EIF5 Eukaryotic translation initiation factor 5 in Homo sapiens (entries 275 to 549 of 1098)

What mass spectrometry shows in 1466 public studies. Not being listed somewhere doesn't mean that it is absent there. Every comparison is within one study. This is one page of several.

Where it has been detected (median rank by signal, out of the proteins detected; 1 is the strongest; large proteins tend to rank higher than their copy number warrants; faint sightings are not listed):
Huh7 cells; rank 940 of 6900 (13 studies, middle half 730 to 1400)
HCT116 cells; rank 810 of 5100 (34 studies, middle half 630 to 990)
cultured breast cell line; rank 950 of 6900 (1 study)
PSN1 cells; rank 1100 of 8900 (1 study)
urothelial tumoroids; rank 710 of 3800 (1 study)
RD cells (Homo sapiens with Enterovirus A71); rank 590 of 2600 (1 study)
Huh1 cells; rank 880 of 5900 (2 studies, 790 to 970)
retinal pigment epithelium; rank 970 of 7100 (1 study)
Patu-T cells; rank 610 of 2800 (1 study)
OCI-AML5 cells; rank 890 of 5900 (1 study)
stem cell-derived islets; rank 790 of 4700 (1 study)
SW480 and SW620 cells; rank 700 of 3700 (1 study)
leukemic stem/progenitor cells; rank 1000 of 7800 (1 study)
AsPC-1 cells; rank 730 of 4000 (3 studies, 680 to 830)
SK-MEL-28 cells; rank 1200 of 11000 (1 study)
A549 cells (Homo sapiens with Influenza B virus); rank 850 of 5300 (1 study)
limbal epithelial stem cells; rank 740 of 4100 (1 study)
urothelial tumor cells; rank 710 of 3700 (1 study)
EBC-1 cells; rank 820 of 5000 (2 studies, 360 to 1300)
colon goblet cells; rank 960 of 6800 (1 study)
cartilage chondrocytes; rank 650 of 3100 (1 study)
SIG-M5 cells; rank 890 of 5800 (1 study)
LN-18 cells; rank 560 of 2300 (1 study)
lung endothelial cells; rank 1100 of 8500 (1 study)
brain organoids (Homo sapiens with Oropouche virus); rank 850 of 5200 (1 study)
iPSC-derived neurons; rank 960 of 6800 (6 studies, 550 to 1400)
RMG-1 cells; rank 590 of 2500 (1 study)
liver sinusoidal endothelial cells; rank 970 of 6800 (1 study)
kidney endothelial cells; rank 1100 of 8500 (1 study)
KMS-34 cells; rank 800 of 4700 (1 study)
U251 cells; rank 870 of 5400 (3 studies, 850 to 1500)
Huh7 cells (Homo sapiens with MERS coronavirus); rank 980 of 6900 (1 study)
HaCaT cells; rank 570 of 2300 (10 studies, middle half 490 to 780)
foreskin fibroblasts; rank 640 of 3000 (3 studies, 600 to 1200)
HCT-15 cells; rank 900 of 5900 (2 studies, 440 to 1400)
intermediate monocytes; rank 760 of 4100 (1 study)
PL-21 cells; rank 900 of 5700 (1 study)
intestinal epithelial cell monolayers; rank 880 of 5500 (1 study)
HPAF-II cells; rank 620 of 2700 (3 studies, 390 to 1000)
NCI-H1975 cells; rank 880 of 5500 (2 studies, 850 to 910)
acute myeloid leukemia cells; rank 780 of 4300 (1 study)
stem cell-derived cerebral organoids; rank 890 of 5600 (1 study)
neuroblastoma cells; rank 740 of 3800 (1 study)
AML cells; rank 920 of 5800 (4 studies, 810 to 2000)
NCH82 cells; rank 610 of 2600 (1 study)
cholangiocytes; rank 1000 of 7500 (1 study)
TIG-3 cells; rank 990 of 6700 (1 study)
HPB-ALL cells; rank 690 of 3200 (1 study)
HL-60 cells; rank 820 of 4600 (6 studies, 390 to 1100)
A549 cells (Homo sapiens with Severe acute respiratory syndrome coronavirus 2); rank 770 of 4100 (4 studies, 480 to 830)
SU.86.86 cells; rank 1100 of 7900 (1 study)
HFF-1 cells; rank 840 of 4700 (4 studies, 730 to 1500)
ACHN cells; rank 720 of 3400 (1 study)
dermal lymphatic endothelial cells; rank 840 of 4600 (1 study)
iPSC-derived midbrain dopaminergic neurons; rank 1000 of 6800 (2 studies, 780 to 1200)
293T cells; rank 900 of 5400 (2 studies, 780 to 1000)
IGROV1 cells; rank 890 of 5200 (1 study)
cerebral organoids; rank 940 of 5700 (8 studies, middle half 800 to 1100)
SUIT-2.028 cells; rank 520 of 1700 (1 study)
SD-1 cells; rank 940 of 5700 (1 study)
CD8+ CAR-T cells; rank 990 of 6400 (1 study)
tumor; rank 980 of 6200 (1 study)
RPMI-8226 cells; rank 980 of 6200 (2 studies, 580 to 1400)
enteroids; rank 990 of 6300 (1 study)
breast cell lines; rank 600 of 2300 (1 study)
OPM-2 cells; rank 1100 of 8100 (1 study)
THP-1 cells; rank 830 of 4400 (20 studies, middle half 670 to 1000)
NP/inner annulus fibrosus; rank 400 of 990 (1 study)
SW48 cells; rank 730 of 3400 (1 study)
WI-38 cells; rank 630 of 2500 (1 study)
A-498 cells; rank 920 of 5300 (2 studies, 750 to 1100)
iPSC-derived microglia; rank 1000 of 6500 (3 studies, 960 to 1700)
iPSC-derived cardiac cells; rank 1000 of 6800 (1 study)
blastocyst; rank 960 of 5800 (1 study)
triple-negative breast cancer cells; rank 600 of 2300 (1 study)
T-ALL cells; rank 870 of 4800 (2 studies, 490 to 1300)
KBM-7 cells; rank 1100 of 7500 (1 study)
bone marrow reticulocytes; rank 530 of 1700 (1 study)
PeTa cells; rank 770 of 3700 (1 study)
glioblastoma cells; rank 760 of 3600 (7 studies, 550 to 1300)
Huh7 cells (Homo sapiens with SARS coronavirus); rank 1000 of 6500 (1 study)
microglia; rank 1100 of 7200 (1 study)
PL45 cells; rank 640 of 2500 (1 study)
UT-7 cells; rank 980 of 5900 (1 study)
HEK293A cells; rank 840 of 4400 (1 study)
SK-N-BE(2) cells (Homo sapiens with Human alphaherpesvirus 3); rank 960 of 5600 (1 study)
H4 neuroglioma cells; rank 750 of 3500 (1 study)
THP-1 cells (Homo sapiens with Semliki Forest virus); rank 900 of 4900 (1 study)
MKN cells; rank 610 of 2200 (1 study)
intestinal organoid monolayers (Homo sapiens with microbial community); rank 1000 of 6300 (1 study)
JHOC-5 cells; rank 1100 of 6900 (2 studies, 660 to 1500)
SGBS preadipocytes; rank 660 of 2600 (1 study)
pancreatic islets; rank 890 of 4700 (3 studies, 750 to 1000)
MO3.13 cells; rank 560 of 1800 (4 studies, 300 to 700)
TT cells; rank 1200 of 8100 (1 study)
ARPE-19 cells; rank 1100 of 6600 (2 studies, 790 to 1300)
HPAC cells; rank 640 of 2400 (3 studies, 620 to 740)
iPSC-derived cardiomyocytes; rank 1000 of 6000 (7 studies, 770 to 2000)
adipocytes; rank 800 of 3700 (2 studies, 490 to 1100)
MDA-MB-415 cells; rank 830 of 4000 (1 study)
synovial membrane; rank 1100 of 7000 (1 study)
BE(2)-C cells; rank 970 of 5400 (2 studies, 580 to 1400)
lung adenocarcinoma cells; rank 1100 of 7100 (2 studies, 480 to 1700)
ERα-CALUX cells; rank 900 of 4700 (1 study)
Caki-1 cells; rank 620 of 2200 (3 studies, 410 to 820)
Huh-7 Lunet cells; rank 680 of 2700 (1 study)
DKFZ-BT40 cells; rank 990 of 5600 (1 study)
THP-1 macrophages; rank 830 of 4000 (10 studies, middle half 550 to 900)
CHME3 cells; rank 810 of 3800 (1 study)
infected red blood cells (Plasmodium falciparum with Homo sapiens); rank 580 of 1900 (1 study)
ME-1 cells; rank 1000 of 5800 (1 study)
cardiac endothelial cells; rank 1200 of 8400 (1 study)
primary hepatocytes; rank 930 of 4900 (3 studies, 710 to 1200)
HLE-B3 cells; rank 910 of 4600 (1 study)
pancreas; rank 900 of 4500 (5 studies, 830 to 1000)
MDA-MB-436 cells; rank 540 of 1600 (1 study)
umbilical vein endothelial cells; rank 860 of 4100 (6 studies, 290 to 1300)
Expi293F cells; rank 780 of 3400 (1 study)
SiHa cells (Homo sapiens with Human papillomavirus type 16); rank 840 of 3900 (1 study)
bladder cancer cell lines; rank 940 of 4900 (1 study)
Caki-2 cells; rank 610 of 2100 (2 studies, 580 to 650)
SNU-387 cells; rank 1100 of 6300 (2 studies, 830 to 1300)
OVSAHO cells; rank 950 of 5000 (1 study)
iPSC-derived cardiomyocyte differentiation culture; rank 890 of 4400 (1 study)
iPSC-derived podocytes; rank 780 of 3400 (1 study)
A375R cells; rank 1000 of 5600 (1 study)
LS174T cells; rank 930 of 4700 (2 studies, 730 to 1100)
NCI-H23 cells; rank 1000 of 5400 (2 studies, 940 to 1100)
bone marrow mesenchymal progenitor cells; rank 800 of 3500 (1 study)
MCF10A cells; rank 910 of 4500 (10 studies, middle half 790 to 1100)
THP-1 cells (Homo sapiens with Mycobacterium marinum); rank 750 of 3100 (1 study)
AML blasts; rank 1000 of 5800 (2 studies, 600 to 1500)
CFPAC-1 cells; rank 640 of 2200 (2 studies, 620 to 660)
midbrain organoids; rank 900 of 4400 (2 studies, 820 to 990)
substantia nigra; rank 970 of 5000 (2 studies, 770 to 1200)
T47D cells; rank 900 of 4300 (8 studies, middle half 660 to 950)
bone marrow leukemic blasts; rank 640 of 2200 (1 study)
pericytes; rank 1100 of 6500 (1 study)
brain microvascular endothelial cells; rank 960 of 4900 (5 studies, 800 to 1300)
786-O cells; rank 600 of 1900 (2 studies, 550 to 660)
ECRF24 cells; rank 800 of 3300 (1 study)
skin fibroblasts; rank 890 of 4100 (9 studies, middle half 560 to 1100)
NT2-D1 cells; rank 960 of 4800 (1 study)
adrenal gland; rank 1100 of 6300 (3 studies, 660 to 1500)
CHLA-266 cells; rank 730 of 2700 (1 study)
SeAx cells; rank 820 of 3500 (1 study)
naive T cells; rank 1000 of 5400 (1 study)
ventricular zone; rank 710 of 2600 (1 study)
RPTEC/TERT1 cells; rank 810 of 3300 (2 studies, 800 to 820)
LM3 cells; rank 1000 of 5300 (1 study)
bone marrow stromal stem cells; rank 850 of 3700 (1 study)
memory T cells; rank 1000 of 5500 (1 study)
monocyte-derived mature dendritic cells; rank 880 of 3900 (1 study)
mature monocyte-derived dendritic cells (Homo sapiens with human herpesvirus 1); rank 860 of 3800 (1 study)
teratoma; rank 830 of 3400 (1 study)
germinal vesicle oocytes; rank 1100 of 6000 (1 study)
dermal fibroblasts; rank 1000 of 5300 (10 studies, middle half 840 to 1100)
monocyte-derived mature dendritic cells (Homo sapiens with Human alphaherpesvirus 2); rank 880 of 3900 (1 study)
liver endothelial cells; rank 1300 of 8400 (1 study)
middle temporal gyrus; rank 810 of 3200 (1 study)
sensorimotor cortex; rank 810 of 3200 (1 study)
coronary artery endothelial cells; rank 900 of 3900 (4 studies, 300 to 1300)
LOUCY cells; rank 870 of 3600 (1 study)
testis; rank 1100 of 5700 (1 study)
OVCAR-8 cells; rank 1100 of 6000 (3 studies, 560 to 1200)
Huh7 xenograft tumor (Homo sapiens with Mus musculus); rank 960 of 4400 (1 study)
dental pulp stem cells; rank 950 of 4400 (1 study)
stem cell-derived cardiomyocyte aggregates; rank 910 of 4000 (1 study)
neural stem cell spheroids; rank 740 of 2600 (1 study)
LX-2 cells; rank 1200 of 7300 (2 studies, 920 to 1600)
BT-20 cells; rank 1100 of 6000 (2 studies, 1000 to 1200)
red blood cells; rank 410 of 800 (4 studies, 210 to 490)
iPSC-derived retinal pigment epithelium; rank 1300 of 7600 (1 study)
blood outgrowth endothelial cells; rank 1300 of 8300 (1 study)
HCCLM3 cells; rank 1100 of 5800 (1 study)
cortical organoids; rank 1000 of 4800 (5 studies, 640 to 1600)
HSB-2 cells; rank 840 of 3300 (1 study)
ABC-1 cells; rank 840 of 3300 (1 study)
SK-N-BE(2) cells; rank 1200 of 6600 (2 studies, 1000 to 1400)
blood; rank 680 of 2200 (2 studies, 660 to 710)
HD-MB03 cells; rank 970 of 4300 (2 studies, 740 to 1200)
pancreatic ductal adenocarcinoma xenograft (Homo sapiens with Mus musculus); rank 780 of 2800 (1 study)
SU-DIPGXIII cells; rank 750 of 2600 (1 study)
trigeminal ganglion; rank 710 of 2300 (1 study)
Burkitt lymphoma tumor; rank 1000 of 4900 (1 study)
HFF-1 cells (Homo sapiens with Monkeypox virus); rank 820 of 3000 (1 study)
cytotrophoblast progenitor cells; rank 800 of 2900 (1 study)
PEER cells; rank 860 of 3400 (1 study)
OCI-AML3 cells; rank 980 of 4300 (3 studies, 960 to 980)
hippocampal graft (Homo sapiens with Mus musculus); rank 1300 of 7600 (1 study)
endothelial cells; rank 980 of 4300 (1 study)
A431/CCKBR cells; rank 880 of 3500 (1 study)
CD4+CCR6+ T cells; rank 1100 of 5000 (1 study)
monocyte-derived mature dendritic cells (Homo sapiens with Human alphaherpesvirus 1); rank 940 of 3900 (1 study)
A1847 cells; rank 990 of 4400 (1 study)
hepatic stellate cells; rank 1200 of 6400 (1 study)
melanoma; rank 1300 of 7300 (3 studies, 670 to 1700)
reticulocytes; rank 510 of 1200 (1 study)
UM-UC-3 cells; rank 970 of 4100 (2 studies, 700 to 1200)
iPS cells; rank 870 of 3400 (5 studies, 400 to 980)
SUIT-2 cells; rank 720 of 2300 (2 studies, 690 to 750)
oral squamous cell carcinoma; rank 1000 of 4600 (1 study)
low-density neutrophils; rank 860 of 3200 (1 study)
OCI-AML2 cells; rank 1100 of 5200 (2 studies, 1000 to 1100)
aortic smooth muscle cells; rank 1100 of 5300 (1 study)
dentate gyrus; rank 1100 of 4900 (1 study)
kidney tubulointerstitium; rank 1200 of 6800 (1 study)
imBMEP-A cells; rank 900 of 3500 (1 study)
hematopoietic stem cells; rank 890 of 3500 (1 study)
aortic endothelial cells; rank 1200 of 6100 (2 studies, 1100 to 1300)
HepAD38 cells; rank 1000 of 4400 (1 study)
HFF-1 cells (Homo sapiens with Human betaherpesvirus 5); rank 1100 of 5100 (1 study)
Hep3B2.1-7 cells; rank 1200 of 6600 (1 study)
SK-N-BE(2)-C cells; rank 1000 of 4700 (1 study)
skeletal muscle fibers; rank 710 of 2200 (3 studies, 650 to 720)
keratinocytes; rank 980 of 4100 (6 studies, 610 to 1300)
dorsolateral prefrontal cortex; rank 820 of 2800 (1 study)
liver spheroids; rank 940 of 3700 (2 studies, 890 to 980)
pancreatic duct-like organoids; rank 1100 of 5200 (2 studies)
SNU-423 cells; rank 1200 of 6600 (1 study)
C-28/I2 cells; rank 950 of 3800 (1 study)
SK-MEL-239 cells; rank 1100 of 4700 (1 study)
HPDE cells; rank 780 of 2500 (1 study)
peripheral blood mononuclear cells; rank 1200 of 5900 (5 studies, 900 to 2200)
H1688 cells; rank 720 of 2200 (1 study)
peripheral blood leukemia cells; rank 1200 of 5600 (3 studies, 1200 to 1300)
HMEC-1 cells; rank 900 of 3300 (1 study)
KM12 cells; rank 1200 of 5500 (2 studies, 540 to 1800)
MOLT-16 cells; rank 900 of 3400 (1 study)
gingival fibroblasts (Homo sapiens with Human alphaherpesvirus 1); rank 1100 of 5200 (1 study)
esophagus; rank 910 of 3400 (5 studies, 820 to 1200)
pancreatic tumor; rank 1400 of 7600 (3 studies, 930 to 1600)
LNCaP-abl cells; rank 680 of 1900 (1 study)
astrocytes; rank 1000 of 4000 (3 studies, 740 to 1800)
3D bone model; rank 910 of 3300 (1 study)
mammary xenograft tumor (Homo sapiens with Mus musculus); rank 1400 of 8100 (1 study)
SKM-1 cells; rank 1200 of 6000 (1 study)
peripheral blood leukocytes; rank 1000 of 4100 (1 study)
BPH1 cells; rank 630 of 1600 (1 study)
RT-112 cells; rank 810 of 2600 (2 studies, 500 to 1100)
temporal cortex; rank 1100 of 4800 (2 studies, 730 to 1500)
MAST109 cells; rank 1500 of 8700 (1 study)
UPMD2 cells; rank 900 of 3200 (1 study)
22Rv1 cells; rank 1100 of 5100 (9 studies, middle half 830 to 1300)
pheochromocytoma cells; rank 970 of 3600 (1 study)
UMRC-2 cells; rank 790 of 2400 (1 study)
451Lu cells; rank 1000 of 4000 (1 study)
kidney tubules; rank 1100 of 5000 (1 study)
adipose-derived stem cells; rank 900 of 3100 (1 study)
patient-derived glioblastoma cells; rank 1000 of 4100 (1 study)
PNT1A cells; rank 1200 of 5300 (1 study)
T2 cells; rank 1100 of 4700 (1 study)
bone marrow mesenchymal stem cells; rank 1000 of 4000 (3 studies, 750 to 1100)
HCC827 cells; rank 1100 of 4500 (2 studies, 660 to 1500)
tear fluid; rank 900 of 3000 (5 studies, 740 to 1100)
activated CD4+ T cells; rank 970 of 3400 (1 study)
bronchoalveolar lavage fluid; rank 940 of 3200 (2 studies, 650 to 1200)
NCI-H838 cells; rank 930 of 3100 (1 study)
cortical neurons; rank 770 of 2200 (1 study)
MM.1S cells; rank 1200 of 5600 (8 studies, middle half 900 to 1500)
cervical squamous cell carcinoma cells; rank 1300 of 6300 (1 study)
mitral valve; rank 900 of 3000 (1 study)
SK-N-SH cells (Homo sapiens with West Nile virus); rank 940 of 3200 (1 study)
PEO1 cells; rank 1300 of 6300 (1 study)
C1R cells; rank 790 of 2200 (1 study)
kidney organoids; rank 1000 of 3800 (2 studies, 930 to 1200)
SK-N-SH cells (Homo sapiens with Japanese encephalitis virus); rank 950 of 3200 (1 study)
CD4+ T cells; rank 1200 of 5200 (4 studies, 1000 to 2100)
skin tumor; rank 1400 of 6500 (1 study)
epidermis of skin equivalent; rank 1000 of 3700 (1 study)
HEL cells; rank 1300 of 5500 (1 study)
HPNE cells; rank 1200 of 4900 (1 study)
OSU-CLL cells; rank 490 of 840 (1 study)
ALL-SIL cells; rank 980 of 3300 (1 study)
colorectal adenoma; rank 1200 of 5200 (2 studies, 1000 to 1400)